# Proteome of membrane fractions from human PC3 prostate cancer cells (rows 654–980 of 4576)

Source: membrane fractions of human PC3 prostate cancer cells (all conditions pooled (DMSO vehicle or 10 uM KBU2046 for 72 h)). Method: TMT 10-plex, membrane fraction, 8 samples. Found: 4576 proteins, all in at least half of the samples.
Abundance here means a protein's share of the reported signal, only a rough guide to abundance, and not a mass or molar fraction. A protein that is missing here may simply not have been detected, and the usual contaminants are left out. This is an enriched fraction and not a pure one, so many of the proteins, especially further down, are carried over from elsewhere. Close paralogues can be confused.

Serine-threonine kinase receptor-associated protein (STRAP): 0.037%, known location: cytoplasm and nucleus; Tumor protein D52 (TPD52): 0.037%; Ubiquitin carboxyl-terminal hydrolase 7 (USP7): 0.037%, known location: nucleus and cytoplasm; Probable ATP-dependent RNA helicase DDX46 (DDX46): 0.037%, known location: nucleus and cajal body; Methionine--tRNA ligase, cytoplasmic (MARS1): 0.037%, known location: cytoplasm and cytosol; Stromal interaction molecule 1 (STIM1): 0.037%, known location: cell membrane and endoplasmic reticulum; Torsin-1A-interacting protein 1 (TOR1AIP1): 0.037%, known location: nucleus; Guanine nucleotide-binding protein G(I)/G(S)/G(T) subunit beta-1 (GNB1): 0.037%; Protein PRRC2C (PRRC2C): 0.037%, known location: cytoplasm and stress granule; Iron-sulfur clusters transporter ABCB7, mitochondrial (ABCB7): 0.037%, known location: mitochondrion; Ubiquitin-associated protein 2-like (UBAP2L): 0.037%, known location: nucleus and chromosome; Ras-related protein Rab-3D (RAB3D): 0.037%, known location: cell membrane; Vesicle transport through interaction with t-SNAREs homolog 1B (VTI1B): 0.037%, known location: early endosome membrane and late endosome membrane; Lupus La protein (SSB): 0.037%, known location: nucleus; Peroxiredoxin-4 (PRDX4): 0.037%, known location: cytoplasm and endoplasmic reticulum.
Glutaryl-CoA dehydrogenase, mitochondrial (GCDH): 0.037%, known location: mitochondrion; Large ribosomal subunit protein eL24 (RPL24): 0.037%, known location: cytoplasm; Serine/arginine-rich splicing factor 9 (SRSF9): 0.037%, known location: nucleus; Aspartate--tRNA ligase, mitochondrial (DARS2): 0.037%, known location: mitochondrion; ATP-binding cassette sub-family D member 3 (ABCD3): 0.037%, known location: peroxisome; Proliferation-associated protein 2G4 (PA2G4): 0.037%, known location: cytoplasm and nucleus; Serine/threonine-protein kinase MRCK alpha (CDC42BPA): 0.037%, known location: cytoplasm and cell projection; Mitochondrial-processing peptidase subunit beta (PMPCB): 0.036%, known location: mitochondrion; Translation initiation factor IF-2, mitochondrial (MTIF2): 0.036%, known location: mitochondrion; Methylcrotonoyl-CoA carboxylase beta chain, mitochondrial (MCCC2): 0.036%, known location: mitochondrion; Cell cycle and apoptosis regulator protein 2 (CCAR2): 0.036%, known location: nucleus and cytoplasm; Calcyclin-binding protein (CACYBP): 0.036%, known location: nucleus and cytoplasm; Succinyl-CoA:3-ketoacid coenzyme A transferase 1, mitochondrial (OXCT1): 0.036%, known location: mitochondrion; Mitochondrial import inner membrane translocase subunit TIM50 (TIMM50): 0.036%, known location: mitochondrion and nucleus; ATP synthase peripheral stalk subunit F6, mitochondrial (ATP5PF): 0.036%, known location: mitochondrion.
Large ribosomal subunit protein eL28 (RPL28): 0.036%, known location: cytoplasm; Signal recognition particle 14 kDa protein (SRP14): 0.036%, known location: cytoplasm; Inhibitor of nuclear factor kappa-B kinase-interacting protein (IKBIP): 0.036%, known location: endoplasmic reticulum; DNA replication licensing factor MCM3 (MCM3): 0.036%, known location: nucleus and chromosome; Large ribosomal subunit protein uL11 (RPL12): 0.036%, known location: cytoplasm; 4-trimethylaminobutyraldehyde dehydrogenase (ALDH9A1): 0.036%, known location: cytoplasm and cytosol; Ras-related protein Rap-2b (RAP2B): 0.036%, known location: recycling endosome membrane; Pyruvate dehydrogenase phosphatase regulatory subunit, mitochondrial (PDPR): 0.036%, known location: mitochondrion; Cleavage and polyadenylation specificity factor subunit 5 (NUDT21): 0.036%, known location: nucleus and cytoplasm; Cytochrome b-c1 complex subunit 7 (UQCRB): 0.036%, known location: mitochondrion; Protein arginine N-methyltransferase 1 (PRMT1): 0.036%, known location: nucleus and nucleoplasm; Exportin-2 (CSE1L): 0.036%, known location: cytoplasm and nucleus; Small ribosomal subunit protein mS35 (MRPS35): 0.036%, known location: mitochondrion; Malate dehydrogenase, cytoplasmic (MDH1): 0.036%, known location: cytoplasm and cytosol; Guanine nucleotide-binding protein G(i) subunit alpha-2 (GNAI2): 0.036%, known location: cytoplasm and cytoskeleton.
Rho-related GTP-binding protein RhoC (RHOC): 0.036%, known location: cell membrane and cleavage furrow; Calponin-3 (CNN3): 0.036%; Heterogeneous nuclear ribonucleoprotein H (HNRNPH1): 0.036%, known location: nucleus and nucleoplasm; Large ribosomal subunit protein uL29 (RPL35): 0.036%, known location: cytoplasm; Actin-related protein 2/3 complex subunit 2 (ARPC2): 0.036%, known location: cytoplasm and cytoskeleton; Large ribosomal subunit protein eL13 (RPL13): 0.036%, known location: cytoplasm; Sorting nexin-13 (SNX13): 0.036%, known location: early endosome membrane; U4/U6 small nuclear ribonucleoprotein Prp31 (PRPF31): 0.036%, known location: nucleus and cajal body; Translationally-controlled tumor protein (TPT1): 0.036%, known location: cytoplasm; Long-chain-fatty-acid--CoA ligase 1 (ACSL1): 0.036%, known location: mitochondrion and peroxisome; Podocalyxin (PODXL): 0.036%, known location: apical cell membrane and cell projection; Mitochondrial antiviral-signaling protein (MAVS): 0.036%, known location: mitochondrion and peroxisome; Perilipin-3 (PLIN3): 0.036%, known location: lipid droplet and endosome membrane; Tyrosine-protein kinase Yes (YES1): 0.036%, known location: cell membrane and cytoplasm; U5 small nuclear ribonucleoprotein 40 kDa protein (SNRNP40): 0.036%, known location: nucleus.
Dimethyladenosine transferase 2, mitochondrial (TFB2M): 0.036%, known location: mitochondrion; E3 ubiquitin-protein ligase RNF213 (RNF213): 0.035%, known location: cytoplasm and cytosol; Large ribosomal subunit protein mL39 (MRPL39): 0.035%, known location: mitochondrion; Plexin-B2 (PLXNB2): 0.035%, known location: cell membrane; Protein transport protein Sec31A (SEC31A): 0.035%, known location: cytoplasm and cytoplasmic vesicle; Membrane-associated progesterone receptor component 2 (PGRMC2): 0.035%, known location: membrane and nucleus; Actin-related protein 2/3 complex subunit 4 (ARPC4): 0.035%, known location: cytoplasm and cytoskeleton; DNA mismatch repair protein Msh2 (MSH2): 0.035%, known location: nucleus and chromosome; AP-1 complex subunit gamma-1 (AP1G1): 0.035%, known location: Golgi and cytoplasmic vesicle; Sortilin-related receptor (SORL1): 0.035%, known location: Golgi and endosome membrane; Signal recognition particle receptor subunit alpha (SRPRA): 0.035%, known location: endoplasmic reticulum; Nucleoporin p54 (NUP54): 0.035%, known location: nucleus and nuclear pore complex; Anillin (ANLN): 0.035%, known location: nucleus and cytoplasm; Clathrin interactor 1 (CLINT1): 0.035%, known location: cytoplasm and perinuclear region; Multifunctional protein CAD (CAD): 0.035%, known location: cytoplasm and nucleus.
Guanine nucleotide-binding protein G(s) subunit alpha isoforms XLas (GNAS): 0.035%, known location: cell membrane and apical cell membrane; Isocitrate dehydrogenase [NAD] subunit gamma, mitochondrial (IDH3G): 0.035%, known location: mitochondrion; Sec1 family domain-containing protein 2 (SCFD2): 0.035%; Double-stranded RNA-binding protein Staufen homolog 2 (STAU2): 0.035%, known location: cytoplasm and nucleus; GDP-fucose protein O-fucosyltransferase 1 (POFUT1): 0.035%, known location: endoplasmic reticulum; BAG family molecular chaperone regulator 2 (BAG2): 0.035%; Large ribosomal subunit protein uL5 (RPL11): 0.035%, known location: nucleus and nucleolus; Large subunit GTPase 1 homolog (LSG1): 0.035%, known location: cytoplasm and endoplasmic reticulum; GTP:AMP phosphotransferase AK3, mitochondrial (AK3): 0.035%, known location: mitochondrion; Nucleoside diphosphate kinase A (NME1): 0.035%, known location: cytoplasm and nucleus; CAP-Gly domain-containing linker protein 1 (CLIP1): 0.035%, known location: cytoplasm and cytoskeleton; Nuclear protein localization protein 4 homolog (NPLOC4): 0.035%, known location: cytoplasm and cytosol; Importin subunit alpha-1 (KPNA2): 0.035%, known location: cytoplasm and nucleus; Splicing factor 3A subunit 1 (SF3A1): 0.034%, known location: nucleus; Heterogeneous nuclear ribonucleoprotein H3 (HNRNPH3): 0.034%, known location: nucleus.
Golgin subfamily A member 5 (GOLGA5): 0.034%, known location: Golgi; Periodic tryptophan protein 2 homolog (PWP2): 0.034%, known location: nucleus and nucleolus; Programmed cell death 6-interacting protein (PDCD6IP): 0.034%, known location: cytoplasm and cytosol; Mesencephalic astrocyte-derived neurotrophic factor (MANF): 0.034%, known location: secreted and endoplasmic reticulum; 14-3-3 protein epsilon (YWHAE): 0.034%, known location: nucleus and cytoplasm; Eukaryotic translation initiation factor 1 (EIF1): 0.034%, known location: cytoplasm; Endoribonuclease LACTB2 (LACTB2): 0.034%, known location: mitochondrion; Protein RRP5 homolog (PDCD11): 0.034%, known location: nucleus and nucleolus; Matrix metalloproteinase-14 (MMP14): 0.034%, known location: cell membrane and melanosome; Protein THEM6 (THEM6): 0.034%, known location: secreted; Regulator of microtubule dynamics protein 3 (RMDN3): 0.034%, known location: mitochondrion and cytoplasm; Mitochondrial import receptor subunit TOM22 homolog (TOMM22): 0.034%, known location: mitochondrion; Bifunctional methylenetetrahydrofolate dehydrogenase/cyclohydrolase, mitochondrial (MTHFD2): 0.034%, known location: mitochondrion; cAMP-dependent protein kinase type II-alpha regulatory subunit (PRKAR2A): 0.034%, known location: cytoplasm and cell membrane; 5'-nucleotidase (NT5E): 0.034%, known location: cell membrane.
Epiplakin (EPPK1): 0.034%, known location: cytoplasm and cytoskeleton; Erlin-2 (ERLIN2): 0.034%, known location: endoplasmic reticulum; Calmegin (CLGN): 0.034%, known location: endoplasmic reticulum; Condensin complex subunit 1 (NCAPD2): 0.034%, known location: nucleus and cytoplasm; Lipid droplet-regulating VLDL assembly factor AUP1 (AUP1): 0.034%, known location: endoplasmic reticulum and lipid droplet; Serine/threonine-protein phosphatase PP1-gamma catalytic subunit (PPP1CC): 0.034%, known location: cytoplasm and nucleus; Junction plakoglobin (JUP): 0.033%, known location: cell junction and adherens junction; Anoctamin-10 (ANO10): 0.033%, known location: cell membrane; Unconventional myosin-Va (MYO5A): 0.033%; TAR DNA-binding protein 43 (TARDBP): 0.033%, known location: nucleus and cytoplasm; Calmodulin-3 (CALM3): 0.033%, known location: cytoplasm and cytoskeleton; NADPH:adrenodoxin oxidoreductase, mitochondrial (FDXR): 0.033%, known location: mitochondrion; ATP-dependent RNA helicase SUPV3L1, mitochondrial (SUPV3L1): 0.033%, known location: nucleus and mitochondrion; [Pyruvate dehydrogenase (acetyl-transferring)] kinase isozyme 1, mitochondrial (PDK1): 0.033%, known location: mitochondrion; DNA topoisomerase 1 (TOP1): 0.033%, known location: nucleus and nucleolus.
NADH dehydrogenase [ubiquinone] 1 alpha subcomplex assembly factor 2 (NDUFAF2): 0.033%, known location: mitochondrion; Methylmalonyl-CoA mutase, mitochondrial (MMUT): 0.033%, known location: mitochondrion and cytoplasm; Puromycin-sensitive aminopeptidase (NPEPPS): 0.033%, known location: cytoplasm and cytosol; DnaJ homolog subfamily C member 3 (DNAJC3): 0.033%, known location: endoplasmic reticulum; Valine--tRNA ligase, mitochondrial (VARS2): 0.033%, known location: mitochondrion; FAD synthase (FLAD1): 0.033%, known location: mitochondrion and cytoplasm; Scavenger receptor class B member 1 (SCARB1): 0.033%, known location: cell membrane and membrane; SWI/SNF-related matrix-associated actin-dependent regulator of chromatin subfamily A member 5 (SMARCA5): 0.033%, known location: nucleus and chromosome; Ras-related protein Rab-21 (RAB21): 0.033%, known location: endoplasmic reticulum and Golgi; Actin, alpha cardiac muscle 1 (ACTC1): 0.033%, known location: cytoplasm and cytoskeleton; ATP-dependent RNA helicase DHX15 (DHX15): 0.033%, known location: nucleus and nucleolus; La-related protein 1 (LARP1): 0.033%, known location: cytoplasm and cytoplasmic granule; Prolyl 3-hydroxylase 1 (P3H1): 0.033%, known location: endoplasmic reticulum and secreted; Arf-GAP domain and FG repeat-containing protein 1 (AGFG1): 0.033%, known location: nucleus and cytoplasmic vesicle; Endoplasmic reticulum-Golgi intermediate compartment protein 2 (ERGIC2): 0.033%, known location: endoplasmic reticulum and Golgi.
Laminin subunit beta-1 (LAMB1): 0.033%, known location: secreted and extracellular space; Solute carrier family 12 member 2 (SLC12A2): 0.032%, known location: basolateral cell membrane; Laminin subunit gamma-2 (LAMC2): 0.032%, known location: secreted and extracellular space; Retinaldehyde dehydrogenase 3 (ALDH1A3): 0.032%, known location: cytoplasm; Large ribosomal subunit protein uL1m (MRPL1): 0.032%, known location: mitochondrion; Adhesion G protein-coupled receptor E5 (ADGRE5): 0.032%, known location: cell membrane and secreted; Catechol O-methyltransferase (COMT): 0.032%, known location: cytoplasm and cell membrane; Triosephosphate isomerase (TPI1): 0.032%, known location: cytoplasm; Eukaryotic translation initiation factor 2 subunit 2 (EIF2S2): 0.032%, known location: cytoplasm and cytosol; Regulator of microtubule dynamics protein 1 (RMDN1): 0.032%, known location: cytoplasm and cytoskeleton; Multidrug resistance-associated protein 1 (ABCC1): 0.032%, known location: cell membrane and basolateral cell membrane; Cysteine desulfurase (NFS1): 0.032%, known location: mitochondrion and cytoplasm; Large ribosomal subunit protein eL32 (RPL32): 0.032%, known location: cytoplasm; Small ribosomal subunit protein eS7 (RPS7): 0.032%, known location: cytoplasm and cytoskeleton; Glycine cleavage system H protein, mitochondrial (GCSH): 0.032%, known location: mitochondrion.
Src substrate cortactin (CTTN): 0.032%, known location: cytoplasm and cytoskeleton; pre-rRNA 2'-O-ribose RNA methyltransferase FTSJ3 (FTSJ3): 0.032%, known location: nucleus and nucleolus; YLP motif-containing protein 1 (YLPM1): 0.032%, known location: nucleus; Chitinase domain-containing protein 1 (CHID1): 0.032%, known location: secreted and lysosome; Tight junction protein 1 (TJP1): 0.032%, known location: cell membrane and cell junction; Ubiquilin-1 (UBQLN1): 0.032%, known location: cytoplasm and nucleus; Aspartate--tRNA ligase, cytoplasmic (DARS1): 0.032%, known location: cytoplasm and cytosol; Small COPII coat GTPase SAR1A (SAR1A): 0.032%, known location: endoplasmic reticulum and Golgi; Peroxiredoxin-2 (PRDX2): 0.032%, known location: cytoplasm; Proline-rich protein 11 (PRR11): 0.032%, known location: cytoplasm and nucleus; Pre-B-cell leukemia transcription factor-interacting protein 1 (PBXIP1): 0.032%, known location: cytoplasm and cytoskeleton; Annexin A1 (ANXA1): 0.032%, known location: nucleus and cytoplasm; Nucleolar and coiled-body phosphoprotein 1 (NOLC1): 0.032%, known location: nucleus and nucleolus; Rab11 family-interacting protein 5 (RAB11FIP5): 0.031%, known location: cytoplasm and recycling endosome membrane; Membrane-bound acylglycerophosphatidylinositol O-acyltransferase MBOAT7 (MBOAT7): 0.031%, known location: endoplasmic reticulum.
DnaJ homolog subfamily C member 10 (DNAJC10): 0.031%, known location: endoplasmic reticulum; Serine--tRNA ligase, mitochondrial (SARS2): 0.031%, known location: mitochondrion; Vacuolar protein sorting-associated protein 45 (VPS45): 0.031%, known location: Golgi and endosome membrane; Ras-related protein Rab-6A (RAB6A): 0.031%, known location: Golgi and cytoplasmic vesicle; H/ACA ribonucleoprotein complex subunit DKC1 (DKC1): 0.031%, known location: nucleus and nucleolus; Splicing factor 3A subunit 3 (SF3A3): 0.031%, known location: nucleus; Atypical kinase COQ8A, mitochondrial (COQ8A): 0.031%, known location: mitochondrion; Ras-related protein Rab-2A (RAB2A): 0.031%, known location: endoplasmic reticulum and melanosome; Lysophospholipid acyltransferase LPCAT4 (LPCAT4): 0.031%, known location: endoplasmic reticulum; NADH dehydrogenase [ubiquinone] flavoprotein 1, mitochondrial (NDUFV1): 0.031%, known location: mitochondrion; Caveolin-1 (CAV1): 0.031%, known location: Golgi and cell membrane; Heterogeneous nuclear ribonucleoprotein D0 (HNRNPD): 0.031%, known location: nucleus and cytoplasm; Voltage-gated monoatomic cation channel TMEM109 (TMEM109): 0.031%, known location: nucleus and endoplasmic reticulum; Large ribosomal subunit protein mL40 (MRPL40): 0.031%, known location: mitochondrion; General transcription and DNA repair factor IIH helicase/translocase subunit XPB (ERCC3): 0.031%, known location: nucleus.
Protein NipSnap homolog 1 (NIPSNAP1): 0.031%, known location: mitochondrion; Disintegrin and metalloproteinase domain-containing protein 15 (ADAM15): 0.031%, known location: endomembrane system and cell junction; Mitochondrial carrier homolog 1 (MTCH1): 0.031%, known location: mitochondrion; Protein CASP (CUX1): 0.031%, known location: Golgi; Peroxiredoxin-5, mitochondrial (PRDX5): 0.031%, known location: mitochondrion and cytoplasm; Putative phospholipase B-like 2 (PLBD2): 0.031%, known location: lysosome; Large ribosomal subunit protein mL45 (MRPL45): 0.031%, known location: mitochondrion; Xaa-Pro aminopeptidase 3 (XPNPEP3): 0.031%, known location: mitochondrion and cytoplasm; RNA cytosine C(5)-methyltransferase NSUN2 (NSUN2): 0.031%, known location: nucleus and nucleolus; Small ribosomal subunit protein uS4 (RPS9): 0.031%, known location: cytoplasm and nucleus; Golgi-associated PDZ and coiled-coil motif-containing protein (GOPC): 0.031%, known location: cytoplasm and Golgi; Drebrin (DBN1): 0.031%, known location: cytoplasm and cell projection; ATP-dependent RNA helicase DDX18 (DDX18): 0.031%, known location: nucleus and nucleolus; Phosphatidylinositol-binding clathrin assembly protein (PICALM): 0.031%, known location: cell membrane and membrane; Tyrosine-protein phosphatase non-receptor type 11 (PTPN11): 0.031%, known location: cytoplasm and nucleus.
Histone H2B type 1-K (H2BC12): 0.031%, known location: nucleus and chromosome; Peptidyl-tRNA hydrolase 2, mitochondrial (PTRH2): 0.03%, known location: mitochondrion; Polyadenylate-binding protein 4 (PABPC4): 0.03%, known location: cytoplasm; Bcl-2-associated transcription factor 1 (BCLAF1): 0.03%, known location: cytoplasm and nucleus; Insulin-like growth factor 2 mRNA-binding protein 3 (IGF2BP3): 0.03%, known location: nucleus and cytoplasm; Cytoplasmic dynein 1 light intermediate chain 1 (DYNC1LI1): 0.03%, known location: cytoplasm and chromosome; Transcriptional regulator ATRX (ATRX): 0.03%, known location: nucleus and chromosome; Early endosome antigen 1 (EEA1): 0.03%, known location: cytoplasm and early endosome membrane; Small nuclear ribonucleoprotein E (SNRPE): 0.03%, known location: cytoplasm and cytosol; Guanine nucleotide-binding protein subunit alpha-11 (GNA11): 0.03%, known location: cell membrane and cytoplasm; Small ribosomal subunit protein uS7 (RPS5): 0.03%, known location: cytoplasm and nucleus; Exocyst complex component 1 (EXOC1): 0.03%, known location: midbody and midbody ring; Basigin (BSG): 0.03%, known location: melanosome and cell membrane; Nucleolar complex protein 2 homolog (NOC2L): 0.03%, known location: nucleus and nucleoplasm; DnaJ homolog subfamily C member 16 (DNAJC16): 0.03%, known location: endoplasmic reticulum.
Thioredoxin reductase 1, cytoplasmic (TXNRD1): 0.03%, known location: cytoplasm and nucleus; E3 ubiquitin/ISG15 ligase TRIM25 (TRIM25): 0.03%, known location: cytoplasm and stress granule; Cullin-2 (CUL2): 0.03%, known location: nucleus; Transmembrane emp24 domain-containing protein 9 (TMED9): 0.03%, known location: endoplasmic reticulum and Golgi; Huntingtin-interacting protein 1 (HIP1): 0.03%, known location: cytoplasm and nucleus; Exosome complex component 10 (EXOSC10): 0.03%, known location: cytoplasm and nucleus; rRNA methyltransferase 3, mitochondrial (MRM3): 0.03%, known location: mitochondrion; Succinate dehydrogenase [ubiquinone] iron-sulfur subunit, mitochondrial (SDHB): 0.03%, known location: mitochondrion; Annexin A7 (ANXA7): 0.03%; U1 small nuclear ribonucleoprotein A (SNRPA): 0.03%, known location: nucleus; Volume-regulated anion channel subunit LRRC8E (LRRC8E): 0.03%, known location: cell membrane and endoplasmic reticulum; Coatomer subunit delta (ARCN1): 0.03%, known location: cytoplasm and Golgi; 26S proteasome non-ATPase regulatory subunit 4 (PSMD4): 0.03%; Small ribosomal subunit protein uS5 (RPS2): 0.03%, known location: cytoplasm and nucleus; Multifunctional procollagen lysine hydroxylase and glycosyltransferase LH3 (PLOD3): 0.03%, known location: rough endoplasmic reticulum and endoplasmic reticulum.
Heterogeneous nuclear ribonucleoprotein R (HNRNPR): 0.03%, known location: nucleus and microsome; RANBP2-like and GRIP domain-containing protein 8 (RGPD8): 0.03%; E3 ubiquitin-protein ligase NEDD4-like (NEDD4L): 0.03%, known location: cytoplasm and Golgi; Glycogen phosphorylase, liver form (PYGL): 0.03%, known location: cytoplasm and cytosol; Signal recognition particle 9 kDa protein (SRP9): 0.03%, known location: cytoplasm; Structural maintenance of chromosomes protein 1A (SMC1A): 0.03%, known location: nucleus and chromosome; Protein ITPRID2 (ITPRID2): 0.03%, known location: cytoplasm; Splicing factor, suppressor of white-apricot homolog (SFSWAP): 0.03%, known location: nucleus; Metaxin-1 (MTX1): 0.03%, known location: membrane and mitochondrion; InaD-like protein (PATJ): 0.03%, known location: cell junction and tight junction; Vacuolar protein sorting-associated protein 35 (VPS35): 0.03%, known location: cytoplasm and membrane; Selenide, water dikinase 1 (SEPHS1): 0.029%, known location: cell membrane and nucleus; ATP-binding cassette sub-family C member 4 (ABCC4): 0.029%, known location: basolateral cell membrane and apical cell membrane; Nck-associated protein 1 (NCKAP1): 0.029%, known location: cell membrane and cell projection; NADH dehydrogenase [ubiquinone] iron-sulfur protein 3, mitochondrial (NDUFS3): 0.029%, known location: mitochondrion.
Vacuolar protein sorting-associated protein 16 homolog (VPS16): 0.029%, known location: late endosome membrane and lysosome; Endothelin-converting enzyme 1 (ECE1): 0.029%, known location: cell membrane; ATP-dependent Clp protease proteolytic subunit, mitochondrial (CLPP): 0.029%, known location: mitochondrion; Serine/threonine-protein phosphatase PGAM5, mitochondrial (PGAM5): 0.029%, known location: mitochondrion; Plakophilin-1 (PKP1): 0.029%, known location: cell junction and desmosome; Ubiquitin carboxyl-terminal hydrolase 39 (USP39): 0.029%, known location: nucleus; Ataxin-2-like protein (ATXN2L): 0.029%, known location: membrane and cytoplasm; RalA-binding protein 1 (RALBP1): 0.029%, known location: cell membrane and cytoplasm; Nucleolar protein 56 (NOP56): 0.029%, known location: nucleus and nucleolus; Dihydroxyacetone phosphate acyltransferase (GNPAT): 0.029%, known location: peroxisome; CDK5 regulatory subunit-associated protein 3 (CDK5RAP3): 0.029%, known location: endoplasmic reticulum and cytoplasm; La-related protein 4 (LARP4): 0.029%, known location: cytoplasm and stress granule; Lysocardiolipin acyltransferase 1 (LCLAT1): 0.029%, known location: endoplasmic reticulum; NADH dehydrogenase [ubiquinone] 1 alpha subcomplex subunit 10, mitochondrial (NDUFA10): 0.029%, known location: mitochondrion; Cell surface glycoprotein MUC18 (MCAM): 0.029%, known location: membrane.
Synapse-associated protein 1 (SYAP1): 0.029%, known location: cytoplasm and perinuclear region; Intermembrane lipid transfer protein VPS13C (VPS13C): 0.029%, known location: mitochondrion and lipid droplet; Pyruvate dehydrogenase protein X component, mitochondrial (PDHX): 0.029%, known location: mitochondrion; Lysosomal alpha-mannosidase (MAN2B1): 0.029%, known location: lysosome; RNA transcription, translation and transport factor protein (RTRAF): 0.029%, known location: nucleus and cytoplasm; Exocyst complex component 4 (EXOC4): 0.029%, known location: midbody and midbody ring; Large ribosomal subunit protein bL17m (MRPL17): 0.029%, known location: mitochondrion; Coilin (COIL): 0.029%, known location: nucleus and cajal body; ATP-dependent RNA helicase DDX54 (DDX54): 0.029%, known location: nucleus and nucleolus; Protein Niban 2 (NIBAN2): 0.029%, known location: cytoplasm and cytosol; Neurofilament light polypeptide (NEFL): 0.029%, known location: cell projection and axon; Mitochondrial 2-oxoglutarate/malate carrier protein (SLC25A11): 0.029%, known location: mitochondrion; Neuropilin-1 (NRP1): 0.029%, known location: secreted and mitochondrion; Calcium/calmodulin-dependent protein kinase type II subunit gamma (CAMK2G): 0.029%, known location: sarcoplasmic reticulum membrane; Mitochondrial thiamine pyrophosphate carrier (SLC25A19): 0.029%, known location: mitochondrion.
2',5'-phosphodiesterase 12 (PDE12): 0.029%, known location: mitochondrion; Protein canopy homolog 2 (CNPY2): 0.029%, known location: endoplasmic reticulum; Coatomer subunit gamma-1 (COPG1): 0.029%, known location: cytoplasm and Golgi; NADH dehydrogenase [ubiquinone] 1 alpha subcomplex subunit 5 (NDUFA5): 0.029%, known location: mitochondrion; Complex I assembly factor TIMMDC1, mitochondrial (TIMMDC1): 0.029%, known location: mitochondrion; Medium-chain acyl-CoA ligase ACSF2, mitochondrial (ACSF2): 0.029%, known location: mitochondrion; ATP-dependent RNA helicase DDX42 (DDX42): 0.029%, known location: cytoplasm and nucleus; Nexilin (NEXN): 0.029%, known location: cytoplasm and cytoskeleton; Protein S100-A10 (S100A10): 0.029%; Cullin-associated NEDD8-dissociated protein 1 (CAND1): 0.028%, known location: cytoplasm and nucleus; Transmembrane protein 87A (TMEM87A): 0.028%, known location: cell membrane and Golgi; Beta-catenin-like protein 1 (CTNNBL1): 0.028%, known location: nucleus and cytoplasm; RNA-binding motif protein, X chromosome (RBMX): 0.028%, known location: nucleus; N-acetylglucosamine-6-sulfatase (GNS): 0.028%, known location: lysosome; Nuclear receptor corepressor 2 (NCOR2): 0.028%, known location: nucleus.
Calpain-2 catalytic subunit (CAPN2): 0.028%, known location: cytoplasm and cell membrane; m-AAA protease-interacting protein 1, mitochondrial (MAIP1): 0.028%, known location: mitochondrion; Splicing factor 1 (SF1): 0.028%, known location: nucleus; Oxysterol-binding protein-related protein 9 (OSBPL9): 0.028%, known location: late endosome membrane and Golgi; Luc7-like protein 3 (LUC7L3): 0.028%, known location: nucleus; Protein PALS1 (PALS1): 0.028%, known location: Golgi and cell membrane; Oxygen-dependent coproporphyrinogen-III oxidase, mitochondrial (CPOX): 0.028%, known location: mitochondrion; Small ribosomal subunit protein uS8 (RPS15A): 0.028%, known location: cytoplasm and nucleus; Translocating chain-associated membrane protein 1 (TRAM1): 0.028%, known location: endoplasmic reticulum; Ras-related protein Rab-35 (RAB35): 0.028%, known location: cell membrane and membrane; Protein virilizer homolog (VIRMA): 0.028%, known location: nucleus and nucleoplasm; ATPase GET3 (GET3): 0.028%, known location: cytoplasm and endoplasmic reticulum; ATP-dependent RNA helicase DDX39A (DDX39A): 0.028%, known location: nucleus and cytoplasm; Glutamine--tRNA ligase (QARS1): 0.028%, known location: cytoplasm and cytosol; ADP-ribosylation factor-like protein 1 (ARL1): 0.028%, known location: Golgi and membrane.
Succinate--CoA ligase [ADP/GDP-forming] subunit alpha, mitochondrial (SUCLG1): 0.028%, known location: mitochondrion; 26S proteasome regulatory subunit 6A (PSMC3): 0.028%, known location: cytoplasm and nucleus; Chromobox protein homolog 1 (CBX1): 0.028%, known location: nucleus; Large ribosomal subunit protein eL30 (RPL30): 0.028%, known location: cytoplasm; Saccharopine dehydrogenase-like oxidoreductase (SCCPDH): 0.028%; Nucleolar transcription factor 1 (UBTF): 0.028%, known location: nucleus and nucleolus; Protein disulfide-isomerase TMX3 (TMX3): 0.028%, known location: endoplasmic reticulum; Bridge-like lipid transfer protein family member 2 (BLTP2): 0.028%, known location: cell membrane and endoplasmic reticulum; Cleavage and polyadenylation specificity factor subunit 3 (CPSF3): 0.028%, known location: nucleus; Protein NipSnap homolog 3A (NIPSNAP3A): 0.028%, known location: cytoplasm and cytosol; Lysine--tRNA ligase (KARS1): 0.028%, known location: cytoplasm and cytosol; Probable ATP-dependent RNA helicase DDX17 (DDX17): 0.028%, known location: nucleus and nucleolus; Nicastrin (NCSTN): 0.028%, known location: membrane and cytoplasmic vesicle membrane; Brain acid soluble protein 1 (BASP1): 0.028%, known location: cell membrane and cell projection; Dedicator of cytokinesis protein 10 (DOCK10): 0.028%, known location: nucleus and cytoplasm.
All-trans-retinol 13,14-reductase (RETSAT): 0.028%, known location: endoplasmic reticulum; Long-chain fatty acid transport protein 4 (SLC27A4): 0.028%, known location: endoplasmic reticulum; RNA-binding protein 27 (RBM27): 0.028%, known location: cytoplasm and nucleus; Rho-associated protein kinase 2 (ROCK2): 0.028%, known location: cytoplasm and cell membrane; Kinesin-1 heavy chain (KIF5B): 0.028%, known location: cytoplasm and cytoskeleton; 3-ketoacyl-CoA thiolase, mitochondrial (ACAA2): 0.027%, known location: mitochondrion; Translational activator of cytochrome c oxidase 1 (TACO1): 0.027%, known location: mitochondrion; ATP synthase mitochondrial F1 complex assembly factor 1 (ATPAF1): 0.027%, known location: mitochondrion; 3-hydroxyisobutyryl-CoA hydrolase, mitochondrial (HIBCH): 0.027%, known location: mitochondrion; TOM1-like protein 2 (TOM1L2): 0.027%; DnaJ homolog subfamily A member 2 (DNAJA2): 0.027%, known location: membrane; Inosine-5'-monophosphate dehydrogenase 2 (IMPDH2): 0.027%, known location: cytoplasm and nucleus.